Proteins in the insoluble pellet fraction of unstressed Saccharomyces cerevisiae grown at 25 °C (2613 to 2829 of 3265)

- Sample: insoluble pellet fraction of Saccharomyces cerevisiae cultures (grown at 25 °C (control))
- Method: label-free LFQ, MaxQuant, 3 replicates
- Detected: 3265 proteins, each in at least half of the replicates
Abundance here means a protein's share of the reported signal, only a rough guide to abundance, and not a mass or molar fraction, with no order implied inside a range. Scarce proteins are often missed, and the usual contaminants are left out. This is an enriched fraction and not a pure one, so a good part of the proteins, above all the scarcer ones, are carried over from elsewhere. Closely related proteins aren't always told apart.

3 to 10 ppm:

| gene | usual location |
| --- | --- |
| ACB1 |  |
| ACF4 |  |
| ADH4 | mitochondrion |
| AIR2 | nucleus |
| AKR2 | membrane |
| APC1 | nucleus and cytoplasm |
| APS1 | cytoplasm and nucleus |
| ARG1 | cytoplasm |
| ARG8 | mitochondrion |
| ARL3 | Golgi |
| ATG20 | endosome membrane and preautophagosomal structure membrane |
| ATP12 | mitochondrion |
| BCS1 | mitochondrion |
| BDH1 | cytoplasm |
| BDP1 | nucleus |
| BIK1 | cytoplasm and cytoskeleton |
| BIM1 | cytoplasm and cytoskeleton |
| BOI1 | bud and bud neck |
| BRE2 | nucleus and chromosome |
| BSD2 | endoplasmic reticulum and vacuole |
| BUD32 | cytoplasm and nucleus |
| BXI1 | endoplasmic reticulum and vacuole |
| CAB2 | cytoplasm and nucleus |
| CAC2 | nucleus |
| CCH1 | cell membrane |
| CCL1 |  |
| CCW12 | secreted and cell wall |
| CDC31 | nucleus and cytoplasm |
| CDC36 | cytoplasm and nucleus |
| CGI121 | nucleus and chromosome |
| CLP1 | nucleus |
| CMK1 |  |
| COQ9 | mitochondrion |
| COS8 | membrane |
| COX12 | mitochondrion |
| COX13 | mitochondrion |
| COX5B | mitochondrion |
| CRG1 | cytoplasm |
| CTK2 | nucleus and nucleolus |
| CTO1 |  |
| CUS1 | nucleus |
| CYK3 | cytoplasm and bud neck |
| DAM1 | nucleus and cytoplasm |
| DCC1 |  |
| DCR2 | cytoplasm |
| DMA2 | cytoplasm |
| DPH5 | cytoplasm |
| DUF1 | cytoplasm |
| DUT1 |  |
| ECT1 | cytoplasm and nucleus |
| EMI1 |  |
| ENV10 | endoplasmic reticulum |
| FAP1 | cytoplasm and nucleus |
| FBP26 |  |
| FKH1 | nucleus and cytoplasm |
| FPK1 | cytoplasm and cell membrane |
| GID7 | nucleus and cytoplasm |
| GPC1 | membrane |
| GPI14 | endoplasmic reticulum |
| GRX1 | cytoplasm and nucleus |
| HAL5 |  |
| HIR2 | nucleus and chromosome |
| HOS4 |  |
| HRQ1 | nucleus |
| HSP10 | mitochondrion |
| HST2 | cytoplasm and nucleus |
| HSU1 | cytoplasm |
| IBA57 | mitochondrion |
| IMG1 | mitochondrion |
| IMG2 | mitochondrion |
| IML1 | vacuole |
| ITC1 | nucleus |
| LCB5 | Golgi |
| MAK3 | cytoplasm and nucleus |
| MDM32 | mitochondrion |
| MEH1 | vacuole |
| MET3 | cytoplasm |
| MGE1 | mitochondrion |
| MRE11 | nucleus and chromosome |
| MRP51 | mitochondrion |
| MRPL19 | mitochondrion |
| MRPL20 | mitochondrion |
| MRPL33 | mitochondrion |
| MRPL4 | mitochondrion |
| MRPL49 | mitochondrion |
| MRPS16 | mitochondrion |
| MRPS8 | mitochondrion |
| MRPS9 | mitochondrion |
| MSI1 | cytoplasm and nucleus |
| MSL5 | nucleus |
| MSN4 | cytoplasm and nucleus |
| MSW1 | mitochondrion |
| MTF2 | mitochondrion |
| MTR2 | nucleus |
| MTR3 | cytoplasm and nucleus |
| NAR1 | cytoplasm and nucleus |
| NHP10 | nucleus |
| NPC2 | vacuole |
| NTF2 | cytoplasm |
| OPY2 | cell membrane and vacuole |
| ORC6 | nucleus |
| ORT1 | mitochondrion |
| PAN3 | cytoplasm |
| PEX1 | cytoplasm and cytosol |
| PEX22 | peroxisome |
| PHO85 | cytoplasm and nucleus |
| PIH1 | cytoplasm and nucleus |
| PIN3 | cytoplasm and nucleus |
| PMU1 | cytoplasm and nucleus |
| PNP1 |  |
| POL32 | nucleus |
| PPM1 |  |
| PRM9/PRM8 | cell membrane |
| PRP22 | nucleus |
| PRP28 | cytoplasm and nucleus |
| PRP40 | nucleus |
| PTI1 | nucleus |
| PXP1 | cytoplasm and peroxisome |
| PYK2 |  |
| RAF1 |  |
| RCN2 | cytoplasm |
| RCO1 | nucleus |
| RIB1 |  |
| RIM20 | cytoplasm and nucleus |
| RKM3 | nucleus |
| RKM5 |  |
| ROD1 | membrane |
| RPC11 | nucleus and nucleolus |
| RPC31 | nucleus |
| RPE1 | cytoplasm |
| RPH1 | nucleus |
| RRP36 | nucleus and nucleolus |
| RRP43 | cytoplasm and nucleus |
| RSM24 | mitochondrion |
| RSM27 | mitochondrion |
| RSM28 | mitochondrion |
| RUP1 | cytoplasm and nucleus |
| SAC7 | cytoplasm and cytoskeleton |
| SAP1 |  |
| SCD5 | membrane |
| SDS22 | nucleus |
| SDS3 | nucleus |
| SEC20 | endoplasmic reticulum |
| SEN2 | nucleus and endomembrane system |
| SET2 | nucleus and chromosome |
| SET3 |  |
| SGF73 | nucleus and cytoplasm |
| SHY1 | mitochondrion |
| SIP3 | endoplasmic reticulum |
| SIR2 | nucleus and nucleolus |
| SIR3 | nucleus |
| SLY41 | membrane |
| SMF2 | vacuole and vesicle |
| SNF6 | nucleus |
| SNF7 | cytoplasm and endosome membrane |
| SNX3 | cytoplasm and Golgi |
| SOV1 | mitochondrion |
| SPC29 | nucleus and cytoplasm |
| SPC42 | nucleus and cytoplasm |
| SPP1 | nucleus |
| SSK1 | cytoplasm |
| SSK2 |  |
| STE12 | nucleus |
| STF2 | mitochondrion and cytoplasm |
| SUC2 | cytoplasm and secreted |
| SUR1 | membrane |
| SWA2 | cytoplasm and endoplasmic reticulum |
| TAE1 | cytoplasm |
| TAF11 | nucleus |
| TAF3 | nucleus |
| TAF9 | nucleus |
| TFB4 | nucleus |
| THP3 | nucleus |
| TIM13 | mitochondrion |
| TIM22 | mitochondrion |
| TIP41 | cytoplasm and nucleus |
| TOF1 | nucleus |
| TPT1 |  |
| TRM13 | cytoplasm and nucleus |
| TSR2 | cytoplasm and nucleus |
| TSR4 | cytoplasm |
| TUL1 | Golgi |
| TY2A-C/TY2A-DR3/TY2A-OR1/… | cytoplasm |
| UIP3 | nucleus and cell membrane |
| ULP1 |  |
| URK1 | cytoplasm and nucleus |
| VAC7 | vacuole |
| VAM3 | vacuole |
| VAR1 | mitochondrion |
| VBA1 | vacuole |
| VID22 | cell membrane and nucleus |
| VPS17 | endomembrane system |
| VTA1 | cytoplasm and endosome membrane |
| WAR1 | nucleus |
| WSC2 | cell membrane |
| WTM2 |  |
| YAP1 | nucleus and cytoplasm |
| YBP2 | cytoplasm |
| YCR023C | membrane |
| YCR051W |  |
| YDC1 | endoplasmic reticulum |
| YDL086W |  |
| YDR262W | vacuole |
| YEH1 | lipid droplet and membrane |
| YFR016C |  |
| YHC1 | nucleus |
| YKL091C |  |
| YLR036C | membrane |
| YLR118C | cytoplasm and nucleus |
| YLR278C | nucleus |
| YLR326W | membrane |
| YLR361C-A |  |
| YNL058C | vacuole |
| YPR172W | cytoplasm and nucleus |
| ZRT1 | membrane |
| ZRT2 | membrane |
| ZRT3 | vacuole |